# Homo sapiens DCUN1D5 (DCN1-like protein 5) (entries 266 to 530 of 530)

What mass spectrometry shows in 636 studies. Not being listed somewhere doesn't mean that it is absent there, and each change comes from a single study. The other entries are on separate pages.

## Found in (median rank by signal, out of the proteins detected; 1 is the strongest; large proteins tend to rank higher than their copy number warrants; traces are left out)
OV81.2 cells | no. 3600 of 7200 (1 study)
OCI-AML3 cells | no. 2800 of 4300 (3 studies, 1900 to 2900)
SKM-1 cells | no. 3300 of 6000 (1 study)
iPSC-derived neural cells | no. 3900 of 8300 (1 study)
A549 cells (Homo sapiens with Simian adenovirus Y25 with Severe acute respiratory syndrome coronavirus 2) | no. 3400 of 6400 (1 study)
U-87 MG cells | no. 3800 of 7900 (2 studies, 3300 to 4200)
cerebral organoids | no. 3300 of 6100 (4 studies, 2600 to 4800)
dentate gyrus | no. 3000 of 4900 (1 study)
kidney endothelial cells | no. 4000 of 8500 (1 study)
HMC3 cells | no. 3900 of 8100 (2 studies, 3800 to 3900)
gastric cancer cell lines | no. 3700 of 7500 (1 study)
HUVEC-CS cells | no. 3300 of 5900 (1 study)
A549-ACE2 cells (Homo sapiens with Severe acute respiratory syndrome coronavirus 2) | no. 3300 of 5700 (3 studies, 2500 to 3600)
A549-hACE2 cells (Homo sapiens with Severe acute respiratory syndrome coronavirus 2) | no. 3600 of 6700 (1 study)
2-cell embryo | no. 3400 of 6100 (1 study)
SW1990 cells | no. 3600 of 7000 (1 study)
RH36 cells | no. 2900 of 4300 (1 study)
breast tumor | no. 3200 of 5400 (2 studies, 2100 to 4300)
MM.1S cells | no. 3500 of 6400 (4 studies, 3300 to 3800)
embryoid bodies | no. 3700 of 7200 (1 study)
RPE-1 cells | no. 3000 of 4600 (1 study)
RS4;11 cells | no. 3400 of 5800 (1 study)
MDA-MB-231-LM2 cells | no. 3300 of 5600 (1 study)
BT40 cells | no. 3000 of 4600 (1 study)
iPSC-derived neuronal cells | no. 3900 of 7600 (1 study)
prostate cancer organoids | no. 3700 of 7100 (1 study)
lung endothelial cells | no. 4100 of 8500 (1 study)
Capan-2 cells | no. 3100 of 4900 (1 study)
A549-hACE2 cells | no. 3700 of 6700 (1 study)
naive T cells | no. 3300 of 5400 (1 study)
HCCLM3 cells | no. 3500 of 5800 (1 study)
CD8+ CAR-T cells | no. 3600 of 6400 (1 study)
OVSAHO cells | no. 3200 of 5000 (1 study)
A549-ACE2 cells | no. 3400 of 5700 (3 studies, 2600 to 3700)
fibroblasts | no. 4000 of 7500 (2 studies, 3200 to 4700)
memory T cells | no. 3400 of 5500 (1 study)
placenta barrier model | no. 3900 of 7000 (1 study)
ovarian clear cell carcinoma cells | no. 3600 of 6100 (1 study)
cardiac endothelial cells | no. 4300 of 8400 (1 study)
THP-1 macrophages (Homo sapiens with Vaccinia virus) | no. 3900 of 7200 (1 study)
A549-ACE2 cells (Homo sapiens with Severe acute respiratory syndrome-related coronavirus) | no. 3500 of 5700 (1 study)
skin fibroblasts | no. 3500 of 5700 (3 studies, 1700 to 5200)
brain | no. 3700 of 6300 (1 study)
iPSC-derived myoblasts | no. 3600 of 5700 (1 study)
CD4+ CAR-T cells | no. 3400 of 5100 (1 study)
HFFF2 cells | no. 3900 of 6700 (1 study)
Hs 578T cells | no. 3500 of 5500 (1 study)
PL-21 cells | no. 3600 of 5700 (1 study)
HUVEC | no. 3800 of 6500 (5 studies, 2900 to 4000)
HFFF-TERT fibroblasts (Homo sapiens with Vaccinia virus) | no. 4000 of 6900 (2 studies, 3600 to 4300)
Hep3B2.1-7 cells | no. 3900 of 6600 (1 study)
HaCaT cells (Homo sapiens with Human alphaherpesvirus 1) | no. 3700 of 5800 (1 study)
ML-2 cells | no. 3700 of 5800 (1 study)
soleus muscle | no. 3700 of 5800 (1 study)
SU.86.86 cells | no. 4300 of 7900 (1 study)
HPAC cells | no. 3800 of 6100 (1 study)
HFFF-TERT fibroblasts | no. 4100 of 6900 (2 studies, 3700 to 4400)
GP2d cells | no. 3900 of 6200 (1 study)
lung | no. 4900 of 9800 (2 studies, 2800 to 7000)
pericytes (Homo sapiens with Human immunodeficiency virus 1 with Severe acute respiratory syndrome coronavirus 2) | no. 4000 of 6500 (1 study)
RC-K8 cells | no. 4400 of 7800 (1 study)
bronchial epithelial cells (Homo sapiens with Severe acute respiratory syndrome coronavirus 2) | no. 3600 of 5400 (1 study)
pericytes (Homo sapiens with Severe acute respiratory syndrome coronavirus 2) | no. 4000 of 6500 (1 study)
1BR3-hTERT cells | no. 4300 of 7400 (1 study)
mesangial cells | no. 4200 of 6800 (1 study)
kidney tubular epithelial cells | no. 4800 of 9200 (1 study)
cholangiocytes | no. 4400 of 7500 (1 study)
liver endothelial cells | no. 4600 of 8400 (1 study)
iPSC-derived astrocytes (Homo sapiens with JC polyomavirus) | no. 4400 of 7600 (1 study)
OE33 cells | no. 3800 of 5500 (1 study)
temporal cortex | no. 3700 of 5300 (1 study)
cortical organoids | no. 4000 of 6100 (1 study)
blood outgrowth endothelial cells | no. 4700 of 8300 (1 study)
colon goblet cells | no. 4300 of 6800 (1 study)
cardiac organoids | no. 4200 of 6600 (1 study)
iPSC-derived retinal pigment epithelium | no. 4500 of 7600 (1 study)
skin tumor | no. 4200 of 6500 (1 study)
SKOV3-IP1 cells | no. 4100 of 6300 (1 study)
astrocytes (Homo sapiens with Human immunodeficiency virus 1 with Severe acute respiratory syndrome coronavirus 2) | no. 3900 of 5600 (1 study)
DKFZ-BT66 cells | no. 4000 of 5700 (1 study)
Huh7 cells (Homo sapiens with SARS coronavirus) | no. 4200 of 6500 (1 study)
KCNR cells | no. 4900 of 8700 (1 study)
valve interstitial cells | no. 4600 of 7600 (1 study)
lentoid bodies | no. 5000 of 8700 (1 study)
TT cells | no. 4800 of 8100 (1 study)
colorectal tumor | no. 4800 of 8000 (2 studies, 4200 to 5400)
cultured breast cell line | no. 4500 of 6900 (1 study)
pericytes | no. 4300 of 6500 (1 study)
MCF7 and T47D cells | no. 4600 of 7400 (1 study)
HFFF-TERT fibroblasts (Homo sapiens with Human betaherpesvirus 5) | no. 4500 of 7000 (2 studies, 4100 to 4900)
glioblastoma cells | no. 5100 of 8700 (2 studies, 5000 to 5200)
Calu-3 cells (Homo sapiens with Severe acute respiratory syndrome coronavirus 2) | no. 4700 of 7400 (2 studies, 4600 to 4700)
RCC4 cells | no. 4300 of 6300 (1 study)
osteoblasts | no. 4600 of 7100 (1 study)
pancreas | no. 4400 of 6400 (1 study)
AsPC-1 cells | no. 4500 of 6700 (1 study)
HFFF-TERT fibroblasts (Homo sapiens with human cytomegalovirus) | no. 4700 of 7300 (1 study)
dermal fibroblasts | no. 4400 of 6400 (3 studies, 3900 to 5900)
fibroblasts (Homo sapiens with Murine respirovirus) | no. 4700 of 7300 (1 study)
urothelial cells (Homo sapiens with BK polyomavirus) | no. 4800 of 7500 (1 study)
A-498 cells | no. 4800 of 7400 (1 study)
foreskin fibroblasts | no. 4800 of 7200 (1 study)
cancer-associated fibroblasts | no. 4600 of 6700 (2 studies, 4400 to 4800)
articular chondrocytes | no. 4800 of 7200 (1 study)
kidney tubulointerstitium | no. 4700 of 6800 (1 study)
urothelial cells | no. 4900 of 7500 (1 study)
Calu-3 cells | no. 4900 of 7400 (1 study)
head and neck squamous cell carcinoma tumor | no. 5500 of 9200 (1 study)
KYSE-270 cells | no. 5200 of 8300 (1 study)
renal proximal tubular epithelial cells | no. 5000 of 7500 (1 study)
microglia | no. 4900 of 7200 (1 study)
renal proximal tubular epithelial cells (Homo sapiens with BK polyomavirus) | no. 5200 of 7500 (1 study)
MAST109 cells | no. 5600 of 8700 (1 study)
Mast97 cells | no. 5700 of 8700 (1 study)
D283 Med cells | no. 6400 of 9600 (1 study)

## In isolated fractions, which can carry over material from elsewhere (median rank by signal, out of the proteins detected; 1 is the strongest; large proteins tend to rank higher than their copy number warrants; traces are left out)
SHEP21N cells, membranes | no. 690 of 3200 (1 study)
16HBE14o- cells, microvesicles | no. 820 of 3800 (1 study)

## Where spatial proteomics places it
nucleus | NCI-H1568 cells, NCI-H2009 cells, Flp-In 293 cells, HEK293 cells, CFBE41o- cells

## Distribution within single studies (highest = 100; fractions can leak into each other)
HCC1187 cells 100, HCC1954 cells 94, HCC1569 cells 87, BT-549 cells 67, down to MCF7 cells 35
induced pluripotent stem cells 100, embryoid bodies 65, foreskin fibroblasts 43
embryonic stem cells 100, embryoid bodies 66, foreskin fibroblasts 52
embryonic stem cells 100, embryoid bodies 75, foreskin fibroblasts 44
SET-2 cells 100, NB4 cells 76, KG-1a cells 75, HEL92.1.7 cells 72, down to PL-21 cells 24
A375 cells 100, SK-MEL-3 cells 58, RPMI-7951 cells 58, SK-MEL-1 cells 52, down to G-361 cells 37
A3 cells 100, MOLT-14 cells 84, MOLT-4 cells 78, HPB-ALL cells 77, down to COG-LL-394h cells 29
COR-L24 cells 100, SU.86.86 cells 66, TT cells 49, KYSE-270 cells 36
HEK293T cells 100, Jurkat cells 70, CAL-33 cells 69, SK-N-AS cells 29
HEK293T cells 100, HCT116 cells 78, U2OS cells 49, RPE1 cells 45
HuH-1 cells 100, HuH-6 cells 68, PLC/PRF/5 cells 63, HepG2 cells 58, down to SNU-387 cells 11
NCI-H1975 cells 100, BLM cells 96, Jurkat cells 71, K562 cells 63, down to MCF7 cells 22
PANC-1 cells 100, SW1990 cells 86, MIA PaCa-2 cells 72, HPAC cells 71, down to Panc 10.05 cells 19
HuH-1 cells 100, Huh-6 cells 68, PLC/PRF/5 cells 63, HepG2 cells 57, down to SNU-387 cells 10
ES-2 cells 100, A2780 cells 57, OVSAHO cells 42, JHOC-5 cells 41, down to IGROV1 cells 21
MOLM-16 cells 100, K562 cells 69, NOMO-1 cells 47

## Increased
22Rv1 prostate cancer cells vs benign RWPE-1 cells, both in MEM — human 22Rv1 prostate cancer cells vs human RWPE-1 benign prostate epithelial cells — 1.6-fold (n=3)
EBV infection (2 days) vs uninfected — primary B cells isolated from human peripheral blood and cultured — 1.6-fold (n=3)
EBV infection (4 days) vs uninfected — primary B cells isolated from human peripheral blood and cultured — 1.5-fold (n=3)
EBV infection (7 days) vs uninfected — primary B cells isolated from human peripheral blood and cultured — 1.4-fold (n=3)
triple-negative breast tumor vs matched adjacent non-tumor tissue — surgically resected breast tissue from patients with triple-negative breast cancer — 2.7-fold (n=9)
BT-549 triple-negative breast cancer cells vs non-tumorigenic MCF-10A cells — human BT-549 breast cancer cells vs human MCF-10A breast epithelial cells — 1.6-fold (n=9)
alpha variant SARS-CoV-2 (7 days) vs not infected — human Calu-3 lung adenocarcinoma cells — 1.4-fold (n=3)
invasive carcinoma vs FOXJ1-negative epithelium — laser-microdissected epithelial cells from human fallopian tube lesions and high-grade serous carcinoma — 2.2-fold (n=6)
heat shock vs control — crude chromatin fraction of human HEK293 cells — 6-fold (n=3)
heat shock followed by recovery vs control — crude chromatin fraction of human HEK293 cells — 4.8-fold (n=3)
MLN4924 vs DMSO in complete medium — human HEK293T cells — 1.7-fold (n=4)
MLN4924 vs DMSO in cysteine-free medium — human HEK293T cells — 2.2-fold (n=4)
HNF4A SUMO consensus motif mutant (K365R, D367A) vs wild type, at day 9 — hepatic progenitor cells (day 9 of differentiation) derived from human embryonic stem cells — 3.1-fold (n=4)
HCMV infection (72 h) vs mock, in wild-type cells — human HFF-1 foreskin fibroblasts — 1.6-fold (n=4)
iPSC 201B7 vs parental dermal fibroblasts — human induced pluripotent stem cells 201B7 vs human dermal fibroblasts HDF1388 in culture — 4-fold (n=3)
passage 0 vs day 17 of differentiation — human induced pluripotent stem cells differentiated into keratinocytes in culture — 2-fold (n=5)
chronic BRAF-inhibitor resistant vs parental, both DMSO-treated — human K029A melanoma cells — 7.9-fold (n=3)
RUNX1 depletion vs control — RNA-crosslinked protein interphase (OOPS) from human KU812 cells — 1.4-fold (n=3)
LNCaP prostate cancer cells vs benign RWPE-1 cells, both in MEM — human LNCaP prostate cancer cells vs human RWPE-1 benign prostate epithelial cells — 1.9-fold (n=3)
large cell neuroendocrine carcinoma vs adenocarcinoma — early-stage non-small cell lung cancer tumours — 1.4-fold (n=10)
stimulation (anti-CD3/CD28, IL-12, IL-18, 18 h) vs IL-2 only — IL-2 expanded human MAIT cells isolated from blood and cultured — 1.8-fold (n=4)
MDA-MB-231 triple-negative breast cancer cells vs non-tumorigenic MCF-10A cells — human MDA-MB-231 breast cancer cells vs human MCF-10A breast epithelial cells — 1.5-fold (n=9)
radioresistant OE33R vs parental radiosensitive OE33P — human OE33 oesophageal adenocarcinoma cells — 1.8-fold (n=4)
long-term zinc treatment vs untreated — human PC-3 prostate cancer cells — 1.7-fold (n=3)
STAU1 knockdown vs control — human RD embryonal rhabdomyosarcoma cells — 1.9-fold (n=3)
12 h after enzymatic dissociation vs undissociated monolayer — human induced pluripotent stem cell-derived retinal pigment epithelium monolayers — 1.4-fold (n=3)
48 h after enzymatic dissociation vs undissociated monolayer — human induced pluripotent stem cell-derived retinal pigment epithelium monolayers — 1.3-fold (n=3)
rosiglitazone vs DMSO (8 days) — in vitro differentiated human SGBS adipocytes — 1.5-fold (n=3)
10 µM TBBPA vs DMSO (8 days) — in vitro differentiated human SGBS adipocytes — 1.7-fold (n=4)
10 µM TCBPA vs DMSO (8 days) — in vitro differentiated human SGBS adipocytes — 1.7-fold (n=4)
VZV infection (48 h) vs uninfected — human SK-N-BE2 neuroblastoma cells — 1.6-fold (n=12)
chronic vs acute stimulation at day 8 — in vitro stimulated primary human T cells — 2.3-fold (n=3)
temozolomide for 21 days vs untreated — human U251 glioblastoma cells under continuous temozolomide treatment — 1.6-fold (n=5)
100 mM ethanol for 48 h vs untreated — human VL-17A cells (HepG2 derivative overexpressing alcohol dehydrogenase and CYP2E1) — 1.5-fold (n=5)

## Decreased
6 Gy irradiation (48 h) vs untreated, in PBRM1 knockout cells — human 1BR3-hTERT immortalized fibroblasts — 1.6-fold (n=2)
bleomycin (60 ug/mL, 72 h) vs DMSO control — human A549 lung adenocarcinoma cells — 1.6-fold (n=5)
100 uM morphine (48 h) vs untreated — primary human brain microvascular endothelial cells cultured in vitro — 9.5-fold (n=3)
day 43 vs day 0 of differentiation — human cerebral organoids derived from stem cells — 1.4-fold (n=4)
day 70 vs day 0 of differentiation — human cerebral organoids derived from stem cells — 1.5-fold (n=4)
day 120 vs day 0 of differentiation — human cerebral organoids derived from stem cells — 1.4-fold (n=4)
1% O2 vs 20% O2 for 7 days — primary human coronary artery endothelial cells cultured for 7 days — 1.5-fold (n=5)
cortical organoids (IDMA medium) vs undifferentiated iPSCs — 10-week cortical organoids differentiated from human induced pluripotent stem cells vs human induced pluripotent stem cells (UCLiOO017-A-1 line) — 3-fold (n=3)
cortical organoids (BrainPhys medium) vs undifferentiated iPSCs — 10-week cortical organoids differentiated from human induced pluripotent stem cells vs human induced pluripotent stem cells (UCLiOO017-A-1 line) — 2.4-fold (n=3)
embryoid bodies vs iPSCs — embryoid bodies differentiated from human hi12 iPSCs vs human hi12 induced pluripotent stem cells — 1.4-fold (n=3)
embryoid body differentiation vs undifferentiated stem cells — embryoid bodies differentiated from human H9 embryonic stem cells vs human H9 embryonic stem cells — 1.5-fold (n=3)
polychromatophilic stage vs late basophilic stage — FACS-sorted erythroid cells from in vitro differentiation of human CD34+ hematopoietic stem and progenitor cells — 1.6-fold (n=4)
orthochromatic stage vs polychromatophilic stage — FACS-sorted erythroid cells from in vitro differentiation of human CD34+ hematopoietic stem and progenitor cells — 1.9-fold (n=4)
chronic heat stress 39 °C for 4 days vs 37 °C, wild type — human HEK293T cells — 1.7-fold (n=3)
chronic heat stress 39 °C for 4 days vs 37 °C, Hsp90α knockout — human HEK293T cells — 1.6-fold (n=3)
chronic heat stress 39 °C for 4 days vs 37 °C, Hsp90β knockout — human HEK293T cells — 1.5-fold (n=3)
sodium butyrate (0.5 mM, 5 days) vs undifferentiated — human HL-60 clone 15 cells — 1.6-fold (n=4)
sodium butyrate plus IL-5 (5 days) vs undifferentiated — human HL-60 clone 15 cells — 1.7-fold (n=4)
Torin2 (24 h) vs DMSO — human HMC3 microglial cells — 1.5-fold (n=3)
miR-940 overexpression vs control pre-miR transfection — human HT-1080 fibrosarcoma cells — 2.3-fold (n=4)
replicative senescent vs proliferative — NP-40-insoluble fraction of human IMR90 lung fibroblasts — 1.8-fold (n=4)
replicative senescent vs proliferative — NP-40-soluble fraction of human IMR90 lung fibroblasts — 1.5-fold (n=4)
replicative senescent vs proliferative — total lysate of human IMR90 lung fibroblasts — 1.6-fold (n=4)
induced hepatocytes vs iPSCs, both control — induced hepatocytes differentiated from human iPSCs in culture vs human induced pluripotent stem cells — 3-fold (n=5)
Ngn2-induced neurons (18 days) vs hiPSCs — human hiPSC-derived Ngn2-induced neurons vs human hiPSCs — 1.7-fold (n=2)
day 8 vs day 0 of neuronal differentiation — H9 human embryonic stem cells differentiating into induced neurons by NGN2 induction — 1.4-fold (n=2)
day 10 vs day 0 of neuronal differentiation — H9 human embryonic stem cells differentiating into induced neurons by NGN2 induction — 1.3-fold (n=2)
ATG12 knockout vs wild type — day-12 induced neurons derived from human H9 embryonic stem cells — 1.4-fold (n=3)
9 days of differentiation vs undifferentiated iPSCs — human iPSC-derived NGN2-induced glial-free excitatory neurons (igNeurons) differentiated from iPSCs — 2.3-fold (n=3)
day 40 neurons vs undifferentiated iPSCs — human iPSC-derived NGN2-induced glial-free excitatory neurons (igNeurons) differentiated from iPSCs — 5.1-fold (n=3)
day 14 of neuronal induction vs undifferentiated iPSCs — human iPSC-derived cells carrying doxycycline-inducible NGN2, cultured feeder-free — 1.6-fold (n=3)
day 17 of differentiation vs day 0 — human induced pluripotent stem cells differentiated into keratinocytes in culture — 3.4-fold (n=5)
day 7 of neuronal differentiation vs undifferentiated iPSCs — human KOLF2.1J iPSCs differentiated into neurons in culture — 2.3-fold (n=5)
day 10 of neuronal differentiation vs undifferentiated iPSCs — human KOLF2.1J iPSCs differentiated into neurons in culture — 3.5-fold (n=5)
day 14 of neuronal differentiation vs undifferentiated iPSCs — human KOLF2.1J iPSCs differentiated into neurons in culture — 3-fold (n=5)
day 21 of neuronal differentiation vs undifferentiated iPSCs — human KOLF2.1J iPSCs differentiated into neurons in culture — 5.3-fold (n=5)
day 5 vs day 0 of doxycycline-induced NGN3 differentiation — human NGN3-inducible iPSC-derived neurons (NGN3m line) differentiated in culture — 1.7-fold (n=3)
day 5 vs day 3 of doxycycline-induced NGN3 differentiation — human NGN3-inducible iPSC-derived neurons (NGN3m line) differentiated in culture — 1.6-fold (n=3)
day 9 of differentiation vs day 0 iPSCs — human Ff-I01 iPSCs differentiated into hepatocyte-like cells in 2D culture — 1.3-fold (n=3)
day 11 of differentiation vs day 0 iPSCs — human Ff-I01 iPSCs differentiated into hepatocyte-like cells in 2D culture — 1.9-fold (n=3)
day 13 of differentiation vs day 0 iPSCs — human Ff-I01 iPSCs differentiated into hepatocyte-like cells in 2D culture — 2.9-fold (n=3)
day 17 of differentiation vs day 0 iPSCs — human Ff-I01 iPSCs differentiated into hepatocyte-like cells in 2D culture — 12-fold (n=2)
day 21 of differentiation vs day 0 iPSCs — human Ff-I01 iPSCs differentiated into hepatocyte-like cells in 2D culture — 7.7-fold (n=3)
PMA vs untreated, in SNORD98-inactivated cells — human K562 cells with SNORD98 gene inactivated — 1.6-fold (n=4)
PMA vs untreated, in SNORD91A-inactivated cells — human K562 cells with SNORD91A gene inactivated — 1.9-fold (n=4)
heat shock (0 h recovery) vs mock shock — NP-40-soluble proteins of human K562 cells — 2.4-fold (n=3)
heat shock (1 h recovery) vs mock shock — NP-40-soluble proteins of human K562 cells — 1.8-fold (n=3)
heat shock (2 h recovery) vs mock shock — NP-40-soluble proteins of human K562 cells — 1.9-fold (n=3)
heat shock (3 h recovery) vs mock shock — NP-40-soluble proteins of human K562 cells — 1.9-fold (n=3)
day 15 of differentiation vs day 0, wild type — human LUHMES cells differentiated towards neurons in culture — 2.3-fold (n=3)
TGF-β1 (10 days) vs untreated — human MCF10A cells — 1.8-fold (n=2)
cisplatin-resistant vs cisplatin-sensitive — human MDA-MB-231 triple-negative breast cancer cells — 1.7-fold (n=3)
palbociclib (7 days) vs DMSO, in serum-containing medium — human MDA-MB-231 breast cancer cells — 2.7-fold (n=2)
palbociclib (7 days) vs DMSO, serum-free medium for the last 24 h — human MDA-MB-231 breast cancer cells — 2.1-fold (n=3)
day 59 duct-like organoids vs day 13 pancreatic progenitors — pancreatic cells differentiated in vitro from human embryonic stem cell line HUES8 — 1.7-fold (n=3)
5 uM brequinar (24 h) vs DMSO — human PaTu-8988T pancreatic cancer cells — 1.5-fold (n=3)
day 3 vs day 0 of neuronal induction, 2D culture — human ReNcell neural stem cells differentiated into neurons — 1.7-fold (n=2)
day 8 vs day 0 of neuronal induction, 2D culture — human ReNcell neural stem cells differentiated into neurons — 2-fold (n=2)
day 18 vs day 0 of neuronal induction, 2D culture — human ReNcell neural stem cells differentiated into neurons — 1.7-fold (n=2)
day 3 vs day 0 of neuronal induction, 3D culture — human ReNcell neural stem cells differentiated into neurons — 1.4-fold (n=2)
miR-143 mimic vs scrambled control miRNA — primary human retinal endothelial cells — 1.6-fold (n=4)
FT671 vs DMSO, undifferentiated — human SH-SY5Y neuroblastoma cells — 2.5-fold (n=3)
differentiation for 10 days vs undifferentiated, wild type — human SH-SY5Y neuroblastoma cells — 1.6-fold (n=3)
3D culture vs 2D culture — human SK-HEP-1 hepatocellular carcinoma cells — 1.7-fold (n=4)
PIK3R2 siRNA vs nonspecific siRNA — human SKOV3 ovarian cancer cells — 1.7-fold (n=3)
DOT1L inhibitor plus EZH2 inhibitor vs DMSO — human SU-DHL-6 diffuse large B cell lymphoma cells — 1.5-fold (n=4)
oxaliplatin vs untreated, both with OGT knockdown — human SW620 colorectal cancer cells — 3.7-fold (n=3)

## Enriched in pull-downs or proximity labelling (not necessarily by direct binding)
anti-SND1 pull-down vs IgG, uninfected cells — co-immunoprecipitations from human A549-ACE2 cells — 3.2-fold (n=2)
anti-SND1 pull-down vs IgG, SARS-CoV-2 infected cells — co-immunoprecipitations from human A549-ACE2 cells — 4.4-fold (n=2)
BioID2-CRBN pull-down vs control — streptavidin pull-downs of biotinylated proteins from cultured human epithelial cells expressing BioID2 constructs — quantified only in BioID2-CRBN (n=5)
FLAG-SMG5 pull-down vs FLAG control — anti-FLAG pull-downs from doxycycline-induced human Flp-In T-REx 293 stable cell lines — quantified only in SMG5 bait (n=4)
FLAG-SMG5 1-853 pull-down vs FLAG control — anti-FLAG pull-downs from doxycycline-induced human Flp-In T-REx 293 stable cell lines — quantified only in SMG5 1-853 bait (n=4)
hydroxylamine-treated (S-palmitoylated protein enrichment) vs no hydroxylamine control — acyl-biotin exchange streptavidin pull-downs from human HEK293 cells — quantified only in hydroxylamine (n=4)
GlcNAz labeling vs no GlcNAz — GlcNAz click-chemistry pull-downs from human HEK293T cells — 4.4-fold (n=3)
Af1521 beads vs empty beads, with macrodomain 1 mutant PARP14 expressed — Af1521 macrodomain pull-downs from human HEK293T cells expressing YFP-PARP14 vs empty control-bead pull-downs from human HEK293T cells expressing YFP-PARP14 — 2-fold (n=5, technical repeats)
APEX2-lamin A fusion vs free APEX2 — streptavidin pull-downs of biotinylated proteins from live human HEK293T cells expressing APEX2 constructs — 3.5-fold (n=4)
NUDT5-3xFlag pull-down vs untagged control pull-down — anti-FLAG pull-downs from human HEK293T cells — 2.6-fold (n=3, technical repeats)
C/EBPα p30-BirA vs BirA alone — neutravidin pull-downs of biotinylated proteins from human NB4 cells expressing BirA ligase — quantified only in p30-BirA (n=4)

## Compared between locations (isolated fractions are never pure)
fibroblasts vs iPSCs — Homo sapiens — 2.2-fold lower (n=3)
foreskin fibroblasts vs H9 embryonic stem cells — Homo sapiens — 1.9-fold lower (n=3)
foreskin fibroblasts vs HS980 embryonic stem cells — Homo sapiens — 2.2-fold lower (n=3)
HepG2 cells vs PH5CH hepatocytes — Homo sapiens — 2.3-fold higher (n=3)
Huh-7 Lunet hepatoma cells vs HEK293 cells — Homo sapiens — quantified only in HEK293 (n=4)
MoVes vs small EVs — extracellular vesicles from human MDA-MB-231 breast cancer cells — 4.5-fold lower (n=3)
SCC-25 cells vs HSC-6 cells — Homo sapiens — 3-fold higher (n=3)

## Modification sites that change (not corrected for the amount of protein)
S41 phosphorylation (Q9BTE7): 10% serum (10 min) vs untreated — human HaCaT cells — 13-fold higher (n=4)
S41 phosphorylation (Q9BTE7): 10% serum (10 min) vs untreated — human ML-1 cells — 5.1-fold higher (n=4)
S41 phosphorylation (Q9BTE7): USP7 inhibitor (2 h) vs untreated — human retinal pigment epithelial cells — 1.3-fold higher (n=3)
S41 phosphorylation (Q9BTE7): USP7 inhibitor (4 h) vs untreated — human retinal pigment epithelial cells — 1.5-fold higher (n=2)
S41 phosphorylation (Q9BTE7): okadaic acid vs untreated — human retinal pigment epithelial cells — 3.7-fold higher (n=3)
S9 phosphorylation (Q9BTE7): MRTX1257 (72 h) vs DMSO — human NCI-H358 lung cancer cells — 1.3-fold lower (n=4)
S9 phosphorylation (Q9BTE7): 500 nM HSND80 (4 h) vs DMSO — human MDA-MB-231 breast cancer cells — 2.1-fold lower (n=4)
S9 phosphorylation (Q9BTE7): cisplatin for 24 h vs untreated, V5-CT45 cells — human OVCAR5 ovarian cancer cells — 2.3-fold lower (n=4)
S9 phosphorylation (Q9BTE7): DYRK1B-SFB overexpression (doxycycline, 36 h) vs DYRK1B control line — human RPE1 epithelial cells — 1.4-fold higher (n=2)
S9 phosphorylation (Q9BTE7): 8 days vs 0 min of differentiation — human pluripotent stem cells differentiating into cerebral organoids — 1.4-fold lower (n=4)
S9 phosphorylation (Q9BTE7): LB-100 (4 µM, 12 h) vs untreated — human SW-480 colorectal adenocarcinoma cells — 2.3-fold higher (n=4)
S9 phosphorylation (Q9BTE7): 10 µM L41 (72 h) vs untreated — human U251 glioblastoma cells — 2.1-fold lower (n=4)